## TG 18:1_18:2_26:2

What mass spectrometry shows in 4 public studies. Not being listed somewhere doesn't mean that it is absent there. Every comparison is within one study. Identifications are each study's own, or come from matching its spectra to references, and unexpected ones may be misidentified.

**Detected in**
  MIA PaCa-2 cells (Homo sapiens)	1 study
  PANC-1 cells (Homo sapiens)	1 study
  white adipose tissue (Homo sapiens)	1 study
  adrenal gland (Mus musculus)	1 study
  brown adipose tissue (Mus musculus)	1 study
  adipose tissue (Mus musculus)	1 study